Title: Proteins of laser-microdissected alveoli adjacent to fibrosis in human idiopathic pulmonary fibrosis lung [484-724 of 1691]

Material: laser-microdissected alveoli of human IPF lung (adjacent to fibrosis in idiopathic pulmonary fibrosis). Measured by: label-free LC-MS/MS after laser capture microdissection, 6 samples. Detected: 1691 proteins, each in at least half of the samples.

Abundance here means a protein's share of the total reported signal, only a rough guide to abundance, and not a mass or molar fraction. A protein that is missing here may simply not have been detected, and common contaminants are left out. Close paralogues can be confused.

RPS21 (Small ribosomal subunit protein eS21) [P63220]: 0.031%; MYADM (Myeloid-associated differentiation marker) [Q96S97]: 0.031%, detected in 5 of 6; TCP1 (T-complex protein 1 subunit alpha) [P17987]: 0.03%; RAB14 (Ras-related protein Rab-14) [P61106]: 0.03%; NIBAN2 (Protein Niban 2) [Q96TA1]: 0.03%; NONO (Non-POU domain-containing octamer-binding protein) [Q15233]: 0.03%; DNPEP (Aspartyl aminopeptidase) [Q9ULA0]: 0.03%; PGM1 (Phosphoglucomutase-1) [P36871]: 0.03%; RPL21 (Large ribosomal subunit protein eL21) [P46778]: 0.03%; HLA-B (HLA class I histocompatibility antigen, B alpha chain) [P01889]: 0.03%, detected in 5 of 6; PPP2R1A (Serine/threonine-protein phosphatase 2A 65 kDa regulatory subunit A alpha isoform) [P30153]: 0.03%; SERPING1 (Plasma protease C1 inhibitor) [P05155]: 0.029%; TUBA4A (Tubulin alpha-4A chain) [P68366]: 0.029%; LGALS3BP (Galectin-3-binding protein) [Q08380]: 0.029%; CALD1 (Caldesmon) [Q05682]: 0.029%; SEPTIN7 (Septin-7) [Q16181]: 0.029%.
HNRNPR (Heterogeneous nuclear ribonucleoprotein R) [O43390]: 0.029%; LMNB1 (Lamin-B1) [P20700]: 0.029%; COPB2 (Coatomer subunit beta') [P35606]: 0.029%; HNRNPH3 (Heterogeneous nuclear ribonucleoprotein H3) [P31942]: 0.029%; RPL24 (Large ribosomal subunit protein eL24) [P83731]: 0.029%; TMED9 (Transmembrane emp24 domain-containing protein 9) [Q9BVK6]: 0.029%; RBM3 (RNA-binding protein 3) [P98179]: 0.029%; ERP29 (Endoplasmic reticulum resident protein 29) [P30040]: 0.029%; ALYREF (THO complex subunit 4) [Q86V81]: 0.029%; ATP5F1D (ATP synthase F(1) complex subunit delta, mitochondrial) [P30049]: 0.029%, detected in 5 of 6; RAB2A/RAB2B (Ras-related protein Rab-2A) [P61019]: 0.029%; RPS7 (Small ribosomal subunit protein eS7) [P62081]: 0.029%; CBR1 (Carbonyl reductase [NADPH] 1) [P16152]: 0.029%; TMT1A (Thiol S-methyltransferase TMT1A) [Q9H8H3]: 0.029%; LONP1 (Lon protease homolog, mitochondrial) [P36776]: 0.028%; CYBA (Cytochrome b-245 light chain) [P13498]: 0.028%, detected in 5 of 6.
COTL1 (Coactosin-like protein) [Q14019]: 0.028%; SEPTIN2 (Septin-2) [Q15019]: 0.028%; RPL26/RPL26L1 (Large ribosomal subunit protein uL24) [P61254]: 0.028%; GPX1 (Glutathione peroxidase 1) [P07203]: 0.028%; ITGA1 (Integrin alpha-1) [P56199]: 0.028%; TPM1 (Tropomyosin alpha-1 chain) [P09493]: 0.028%; AK3 (GTP:AMP phosphotransferase AK3, mitochondrial) [Q9UIJ7]: 0.028%; EIF4A3 (Eukaryotic initiation factor 4A-III) [P38919]: 0.028%; UBE2N/UBE2NL (Ubiquitin-conjugating enzyme E2 N) [P61088]: 0.028%; MAPK1 (Mitogen-activated protein kinase 1) [P28482]: 0.028%; TMEM109 (Voltage-gated monoatomic cation channel TMEM109) [Q9BVC6]: 0.028%, detected in 3 of 6; KHSRP (Far upstream element-binding protein 2) [Q92945]: 0.028%; TPM2 (Tropomyosin beta chain) [P07951]: 0.028%, detected in 5 of 6; RPL28 (Large ribosomal subunit protein eL28) [P46779]: 0.028%; ITGB2 (Integrin beta-2) [P05107]: 0.028%; CTSH (Pro-cathepsin H) [P09668]: 0.028%.
ACOT1/ACOT2 (Acyl-coenzyme A thioesterase 1) [Q86TX2]: 0.028%; EVPL (Envoplakin) [Q92817]: 0.028%; PECAM1 (Platelet endothelial cell adhesion molecule) [P16284]: 0.028%; PSMD11 (26S proteasome non-ATPase regulatory subunit 11) [O00231]: 0.027%; IDH2 (Isocitrate dehydrogenase [NADP], mitochondrial) [P48735]: 0.027%; DDX39B (Spliceosome RNA helicase DDX39B) [Q13838]: 0.027%; DHRS7 (Dehydrogenase/reductase SDR family member 7) [Q9Y394]: 0.027%; AP2S1 (AP-2 complex subunit sigma) [P53680]: 0.027%; EHD1 (EH domain-containing protein 1) [Q9H4M9]: 0.027%; ACLY (ATP-citrate synthase) [P53396]: 0.027%; LMAN2 (Vesicular integral-membrane protein VIP36) [Q12907]: 0.027%; LAMC1 (Laminin subunit gamma-1) [P11047]: 0.027%; SACM1L (Phosphatidylinositol-3-phosphatase SAC1) [Q9NTJ5]: 0.027%; CAVIN3 (Caveolae-associated protein 3) [Q969G5]: 0.027%; POR (NADPH--cytochrome P450 reductase) [P16435]: 0.027%; GAA (Lysosomal alpha-glucosidase) [P10253]: 0.027%.
DECR1 (2,4-dienoyl-CoA reductase [(3E)-enoyl-CoA-producing], mitochondrial) [Q16698]: 0.027%; CPNE3 (Copine-3) [O75131]: 0.027%; PACSIN2 (Protein kinase C and casein kinase substrate in neurons protein 2) [Q9UNF0]: 0.027%; SF3B3 (Splicing factor 3B subunit 3) [Q15393]: 0.027%; EEF1B2 (Elongation factor 1-beta) [P24534]: 0.026%; DYNLRB1/DYNLRB2 (Dynein light chain roadblock-type 1) [Q9NP97]: 0.026%; JCHAIN (Immunoglobulin J chain) [P01591]: 0.026%; DDAH1 (N(G),N(G)-dimethylarginine dimethylaminohydrolase 1) [O94760]: 0.026%; EIF2S3/EIF2S3B (Eukaryotic translation initiation factor 2 subunit 3) [P41091]: 0.026%; PDCD6IP (Programmed cell death 6-interacting protein) [Q8WUM4]: 0.026%; TCIRG1 (V-type proton ATPase 116 kDa subunit a 3) [Q13488]: 0.026%; OSTF1 (Osteoclast-stimulating factor 1) [Q92882]: 0.026%; CORO1B (Coronin-1B) [Q9BR76]: 0.026%; EIF5A/EIF5AL1 (Eukaryotic translation initiation factor 5A-1) [P63241]: 0.026%; TYMP (Thymidine phosphorylase) [P19971]: 0.026%; ATP5F1C (ATP synthase F(1) complex subunit gamma, mitochondrial) [P36542]: 0.026%.
STIP1 (Stress-induced-phosphoprotein 1) [P31948]: 0.026%; PYGB (Glycogen phosphorylase, brain form) [P11216]: 0.026%; RAB21 (Ras-related protein Rab-21) [Q9UL25]: 0.026%, detected in 4 of 6; COPA (Coatomer subunit alpha) [P53621]: 0.026%; CAPZA2 (F-actin-capping protein subunit alpha-2) [P47755]: 0.026%; FHL1 (Four and a half LIM domains protein 1) [Q13642]: 0.026%, detected in 4 of 6; SEC22B (Vesicle-trafficking protein SEC22b) [O75396]: 0.026%; RRAS (Ras-related protein R-Ras) [P10301]: 0.026%; SFXN3 (Sideroflexin-3) [Q9BWM7]: 0.026%; ST13/ST13P5/ST13P4 (Hsc70-interacting protein) [P50502]: 0.026%; PTPRC (Receptor-type tyrosine-protein phosphatase C) [P08575]: 0.025%; PPL (Periplakin) [O60437]: 0.025%; NPM1 (Nucleophosmin) [P06748]: 0.025%; HNRNPL (Heterogeneous nuclear ribonucleoprotein L) [P14866]: 0.025%; CDC5L (Cell division cycle 5-like protein) [Q99459]: 0.025%, detected in 5 of 6; TMED10 (Transmembrane emp24 domain-containing protein 10) [P49755]: 0.025%.
NHERF2 (Na(+)/H(+) exchange regulatory cofactor NHE-RF2) [Q15599]: 0.025%; STT3A (Dolichyl-diphosphooligosaccharide--protein glycosyltransferase subunit STT3A) [P46977]: 0.025%; TMEM43 (Transmembrane protein 43) [Q9BTV4]: 0.025%; LCN2 (Neutrophil gelatinase-associated lipocalin) [P80188]: 0.025%; DDX17 (Probable ATP-dependent RNA helicase DDX17) [Q92841]: 0.025%; CD9 (CD9 antigen) [P21926]: 0.025%; CCT7 (T-complex protein 1 subunit eta) [Q99832]: 0.025%; COX5B (Cytochrome c oxidase subunit 5B, mitochondrial) [P10606]: 0.025%; LRP1 (Prolow-density lipoprotein receptor-related protein 1) [Q07954]: 0.024%; SNRPD1 (Small nuclear ribonucleoprotein Sm D1) [P62314]: 0.024%; FERMT3 (Fermitin family homolog 3) [Q86UX7]: 0.024%; CYB5B (Cytochrome b5 type B) [O43169]: 0.024%, detected in 5 of 6; CTSC (Dipeptidyl peptidase 1) [P53634]: 0.024%; DDX5 (Probable ATP-dependent RNA helicase DDX5) [P17844]: 0.024%; HPX (Hemopexin) [P02790]: 0.024%, detected in 5 of 6; AP2B1 (AP-2 complex subunit beta) [P63010]: 0.024%.
IQGAP2 (Ras GTPase-activating-like protein IQGAP2) [Q13576]: 0.024%; ATP6V1B2 (V-type proton ATPase subunit B, brain isoform) [P21281]: 0.024%; VASP (Vasodilator-stimulated phosphoprotein) [P50552]: 0.024%; SUB1 (Activated RNA polymerase II transcriptional coactivator p15) [P53999]: 0.024%; CPNE1 (Copine-1) [Q99829]: 0.024%; PTK7 (Inactive tyrosine-protein kinase 7) [Q13308]: 0.024%, detected in 5 of 6; PDHB (Pyruvate dehydrogenase E1 component subunit beta, mitochondrial) [P11177]: 0.024%; AKR1B1 (Aldo-keto reductase family 1 member B1) [P15121]: 0.024%; SEC61A1/SEC61A2 (Protein transport protein Sec61 subunit alpha isoform 1) [P61619]: 0.024%, detected in 5 of 6; CAMP (Cathelicidin antimicrobial peptide) [P49913]: 0.024%, detected in 4 of 6; HP1BP3 (Heterochromatin protein 1-binding protein 3) [Q5SSJ5]: 0.024%; PRKCSH (Glucosidase 2 subunit beta) [P14314]: 0.023%; ALDH3A2 (Aldehyde dehydrogenase family 3 member A2) [P51648]: 0.023%; PSMB3 (Proteasome subunit beta type-3) [P49720]: 0.023%; EIF2S1 (Eukaryotic translation initiation factor 2 subunit 1) [P05198]: 0.023%; PRKAR2A (cAMP-dependent protein kinase type II-alpha regulatory subunit) [P13861]: 0.023%.
NID1 (Nidogen-1) [P14543]: 0.023%; C9 (Complement component C9) [P02748]: 0.023%; ECHDC1 (Ethylmalonyl-CoA decarboxylase) [Q9NTX5]: 0.023%; AGR2 (Anterior gradient protein 2 homolog) [O95994]: 0.023%, detected in 5 of 6; MYOF (Myoferlin) [Q9NZM1]: 0.023%; OTUB1 (Ubiquitin thioesterase OTUB1) [Q96FW1]: 0.023%; HINT1 (Adenosine 5'-monophosphoramidase HINT1) [P49773]: 0.023%; PSMB8 (Proteasome subunit beta type-8) [P28062]: 0.023%; MATR3 (Matrin-3) [P43243]: 0.023%; CYB5R1 (NADH-cytochrome b5 reductase 1) [Q9UHQ9]: 0.023%; ARHGAP1 (Rho GTPase-activating protein 1) [Q07960]: 0.023%; HNRNPUL2 (Heterogeneous nuclear ribonucleoprotein U-like protein 2) [Q1KMD3]: 0.023%; ARCN1 (Coatomer subunit delta) [P48444]: 0.023%; RAB10 (Ras-related protein Rab-10) [P61026]: 0.023%; FLNB (Filamin-B) [O75369]: 0.023%; PA2G4 (Proliferation-associated protein 2G4) [Q9UQ80]: 0.023%.
CNN3 (Calponin-3) [Q15417]: 0.023%; TRAP1 (Heat shock protein 75 kDa, mitochondrial) [Q12931]: 0.023%, detected in 5 of 6; LAMB2 (Laminin subunit beta-2) [P55268]: 0.023%; FUBP1 (Far upstream element-binding protein 1) [Q96AE4]: 0.023%; CYCS (Cytochrome c) [P99999]: 0.022%; TMSB10 (Thymosin beta-10) [P63313]: 0.022%, detected in 5 of 6; CTNNB1 (Catenin beta-1) [P35222]: 0.022%; AP2M1 (AP-2 complex subunit mu) [Q96CW1]: 0.022%; SF3A1 (Splicing factor 3A subunit 1) [Q15459]: 0.022%, detected in 5 of 6; IGLC2/IGLC3/IGLC6/… (Immunoglobulin lambda constant 2) [P0DOY2]: 0.022%; ATP5PB (ATP synthase peripheral stalk subunit b, mitochondrial) [P24539]: 0.022%, detected in 5 of 6; CAPZA1 (F-actin-capping protein subunit alpha-1) [P52907]: 0.022%; SLC25A11 (Mitochondrial 2-oxoglutarate/malate carrier protein) [Q02978]: 0.022%; DYNC2H1 (Cytoplasmic dynein 2 heavy chain 1) [Q8NCM8]: 0.022%, detected in 3 of 6; MOGS (Mannosyl-oligosaccharide glucosidase) [Q13724]: 0.022%; UQCRC2 (Cytochrome b-c1 complex subunit 2, mitochondrial) [P22695]: 0.022%.
FABP4 (Fatty acid-binding protein, adipocyte) [P15090]: 0.022%, detected in 4 of 6; GSR (Glutathione reductase, mitochondrial) [P00390]: 0.022%; RPL5 (Large ribosomal subunit protein uL18) [P46777]: 0.022%, detected in 5 of 6; NUMA1 (Nuclear mitotic apparatus protein 1) [Q14980]: 0.022%; ACO2 (Aconitate hydratase, mitochondrial) [Q99798]: 0.022%; PSMD5 (26S proteasome non-ATPase regulatory subunit 5) [Q16401]: 0.022%; MAGT1 (Dolichyl-diphosphooligosaccharide--protein glycosyltransferase subunit MAGT1) [Q9H0U3]: 0.022%; C4BPA (C4b-binding protein alpha chain) [P04003]: 0.022%; MAP4 (Microtubule-associated protein 4) [P27816]: 0.022%; EFHD2 (EF-hand domain-containing protein D2) [Q96C19]: 0.022%; PTPN1 (Tyrosine-protein phosphatase non-receptor type 1) [P18031]: 0.022%; PRKDC (DNA-dependent protein kinase catalytic subunit) [P78527]: 0.021%; LAMP2 (Lysosome-associated membrane glycoprotein 2) [P13473]: 0.021%, detected in 4 of 6; NAGK (N-acetyl-D-glucosamine kinase) [Q9UJ70]: 0.021%; DNM2 (Dynamin-2) [P50570]: 0.021%; HNRNPF (Heterogeneous nuclear ribonucleoprotein F) [P52597]: 0.021%.
HYOU1 (Hypoxia up-regulated protein 1) [Q9Y4L1]: 0.021%; EIF4B (Eukaryotic translation initiation factor 4B) [P23588]: 0.021%, detected in 4 of 6; SLC25A24 (Mitochondrial adenyl nucleotide antiporter SLC25A24) [Q6NUK1]: 0.021%; CBR3 (Carbonyl reductase [NADPH] 3) [O75828]: 0.021%, detected in 4 of 6; DLD (Dihydrolipoyl dehydrogenase, mitochondrial) [P09622]: 0.021%; PSMB4 (Proteasome subunit beta type-4) [P28070]: 0.021%; PSMD3 (26S proteasome non-ATPase regulatory subunit 3) [O43242]: 0.021%; HLA-DRB1 (HLA class II histocompatibility antigen, DRB1 beta chain) [P01911]: 0.021%, detected in 3 of 6; PDHA1 (Pyruvate dehydrogenase E1 component subunit alpha, somatic form, mitochondrial) [P08559]: 0.02%; PDCD10 (Programmed cell death protein 10) [Q9BUL8]: 0.02%; ATP6V1E1 (V-type proton ATPase subunit E 1) [P36543]: 0.02%; NNMT (Nicotinamide N-methyltransferase) [P40261]: 0.02%, detected in 5 of 6; TNS1 (Tensin-1) [Q9HBL0]: 0.02%; CAND1 (Cullin-associated NEDD8-dissociated protein 1) [Q86VP6]: 0.02%; PRX (Periaxin) [Q9BXM0]: 0.02%; RPL38 (Large ribosomal subunit protein eL38) [P63173]: 0.02%.
HSPA12B (Heat shock 70 kDa protein 12B) [Q96MM6]: 0.02%; SUCLG2 (Succinate--CoA ligase [GDP-forming] subunit beta, mitochondrial) [Q96I99]: 0.02%; IVD (Isovaleryl-CoA dehydrogenase, mitochondrial) [P26440]: 0.02%; ACSL1 (Long-chain-fatty-acid--CoA ligase 1) [P33121]: 0.02%; PFKL (ATP-dependent 6-phosphofructokinase, liver type) [P17858]: 0.02%; TAP2 (Antigen peptide transporter 2) [Q03519]: 0.02%; OGN (Mimecan) [P20774]: 0.02%; CCT5 (T-complex protein 1 subunit epsilon) [P48643]: 0.02%; EIF3A (Eukaryotic translation initiation factor 3 subunit A) [Q14152]: 0.02%; COL6A6 (Collagen alpha-6(VI) chain) [A6NMZ7]: 0.02%; DCTN2 (Dynactin subunit 2) [Q13561]: 0.02%; MYL9 (Myosin regulatory light polypeptide 9) [P24844]: 0.02%; KPNB1 (Importin subunit beta-1) [Q14974]: 0.02%; PSMC1 (26S proteasome regulatory subunit 4) [P62191]: 0.02%, detected in 5 of 6; ITGB1 (Integrin beta-1) [P05556]: 0.02%; GSTO1 (Glutathione S-transferase omega-1) [P78417]: 0.02%.
CYBB (NADPH oxidase 2) [P04839]: 0.019%; TUBB2A/TUBB2B (Tubulin beta-2A chain) [Q13885]: 0.019%; NES (Nestin) [P48681]: 0.019%; SLC25A6 (ADP/ATP translocase 3) [P12236]: 0.019%, detected in 5 of 6; PCMT1 (Protein-L-isoaspartate(D-aspartate) O-methyltransferase) [P22061]: 0.019%; TMX1 (Thioredoxin-related transmembrane protein 1) [Q9H3N1]: 0.019%, detected in 4 of 6; CTSB (Cathepsin B) [P07858]: 0.019%, detected in 4 of 6; FKBP1A (Peptidyl-prolyl cis-trans isomerase FKBP1A) [P62942]: 0.019%, detected in 4 of 6; AP1G1 (AP-1 complex subunit gamma-1) [O43747]: 0.019%; RPL17 (Large ribosomal subunit protein uL22) [P18621]: 0.019%, detected in 5 of 6; HMGN2/HMGN3 (Non-histone chromosomal protein HMG-17) [P05204]: 0.019%, detected in 4 of 6; PDCD6 (Programmed cell death protein 6) [O75340]: 0.019%; RAB5C (Ras-related protein Rab-5C) [P51148]: 0.019%; DCN (Decorin) [P07585]: 0.019%; NCLN (BOS complex subunit NCLN) [Q969V3]: 0.019%; STX7 (Syntaxin-7) [O15400]: 0.019%.
DDAH2 (Putative hydrolase DDAH2) [O95865]: 0.019%; HADH (Hydroxyacyl-coenzyme A dehydrogenase, mitochondrial) [Q16836]: 0.019%, detected in 5 of 6; PNP (Purine nucleoside phosphorylase) [P00491]: 0.019%; DLAT (Dihydrolipoyllysine-residue acetyltransferase component of pyruvate dehydrogenase complex, mitochondrial) [P10515]: 0.019%; CCT6A (T-complex protein 1 subunit zeta) [P40227]: 0.019%; TPPP3 (Tubulin polymerization-promoting protein family member 3) [Q9BW30]: 0.019%; ACADM (Medium-chain specific acyl-CoA dehydrogenase, mitochondrial) [P11310]: 0.019%; HPGD (15-hydroxyprostaglandin dehydrogenase [NAD(+)]) [P15428]: 0.019%; LAMP3 (Lysosome-associated membrane glycoprotein 3) [Q9UQV4]: 0.019%, detected in 5 of 6; PDLIM2 (PDZ and LIM domain protein 2) [Q96JY6]: 0.019%; ATP6V1G1 (V-type proton ATPase subunit G 1) [O75348]: 0.019%, detected in 5 of 6; SSBP1 (Single-stranded DNA-binding protein, mitochondrial) [Q04837]: 0.018%, detected in 4 of 6; SNX3 (Sorting nexin-3) [O60493]: 0.018%; ARF5 (ADP-ribosylation factor 5) [P84085]: 0.018%, detected in 5 of 6; RPL23 (Large ribosomal subunit protein uL14) [P62829]: 0.018%, detected in 5 of 6; MGST3 (Glutathione S-transferase 3, mitochondrial) [O14880]: 0.018%, detected in 5 of 6.
U2AF1 (Splicing factor U2AF 35 kDa subunit) [Q01081]: 0.018%, detected in 4 of 6.